== COX6B-1 (Cytochrome c oxidase subunit 6b-1), Arabidopsis thaliana ==

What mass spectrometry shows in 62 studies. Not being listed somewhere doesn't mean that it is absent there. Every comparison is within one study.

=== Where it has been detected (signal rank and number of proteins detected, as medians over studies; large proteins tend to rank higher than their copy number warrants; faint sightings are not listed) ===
• mature pollen; rank 160 of 3700 (1 study)
• cultured cells; rank 460 of 3500 (3 studies, 230 to 1600)
• dry seed; rank 430 of 2800 (1 study)
• cell suspension culture; rank 740 of 4800 (1 study)
• embryo; rank 490 of 1900 (1 study)
• leaf epidermis; rank 710 of 3700 (1 study)
• leaf epidermis (Arabidopsis thaliana with Fusarium graminearum); rank 700 of 3600 (1 study)
• leaf; rank 590 of 2600 (14 studies, middle half 440 to 1100)
• seedling; rank 930 of 4500 (16 studies, middle half 480 to 1400)
• leaf trichomes; rank 430 of 940 (1 study)
• shoot; rank 960 of 4400 (3 studies, 580 to 3300)
• rosette; rank 1000 of 4600 (2 studies, 800 to 1200)
• root; rank 1400 of 6600 (5 studies, 290 to 4900)
• seed; rank 1600 of 4600 (2 studies, 980 to 2100)
• whole plant; rank 1600 of 4600 (5 studies, 680 to 2100)

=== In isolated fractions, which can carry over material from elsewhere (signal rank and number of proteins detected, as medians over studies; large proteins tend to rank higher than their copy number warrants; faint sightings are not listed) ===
• root, plasma membrane; rank 140 of 4800 (1 study)
• leaf, membranes; rank 190 of 2600 (1 study)
• chloroplasts; rank 250 of 3700 (1 study)
• leaf, thylakoid membranes; rank 250 of 2000 (1 study)
• pollen, mitochondria; rank 180 of 880 (1 study)
• hypocotyl, membranes; rank 240 of 910 (1 study)
• hypocotyl, cytosol; rank 540 of 2900 (1 study)
• seed, polysomes; rank 810 of 5300 (1 study)
• seed, monosomes; rank 950 of 6300 (1 study)
• shoot, thylakoids; rank 770 of 2600 (1 study)
• inflorescence, nuclei-enriched extract; rank 900 of 3200 (1 study)

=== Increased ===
• rosettes of Arabidopsis thaliana Col-0 plants grown in 12 h light/12 h dark; 90 min twilight vs 0 min twilight in wild type: 1.8× (n=4)
• seeds of Arabidopsis thaliana Col-0; 48 h vs 26 h after imbibition: 9.4× (n=3)

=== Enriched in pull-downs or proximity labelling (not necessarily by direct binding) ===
• mitochondria from flower buds of Arabidopsis thaliana expressing the IMTACT construct; IMTACT affinity-purified vs crude mitochondrial fraction, flower buds: 2.6× (n=4)
• streptavidin pull-downs of mitochondria from Arabidopsis thaliana root cell cultures; MTF BirA mitochondrial pull-down vs wild-type control pull-down: 2.2× (n=3)
• mRACE affinity purifications from Arabidopsis thaliana root cultures; mRACE pull-down of MTF-labelled mitochondria vs wild-type negative control, root cultures: 2.3× (n=3)

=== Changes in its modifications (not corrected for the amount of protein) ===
• K151 ubiquitination (K-ε-GG) (Q9S7L9): 10-day-old Arabidopsis thaliana seedlings; dexamethasone (10 µM, 6 h, VND7 induction) vs mock, in VND7-VP16-GR line: 2.9× higher (n=4)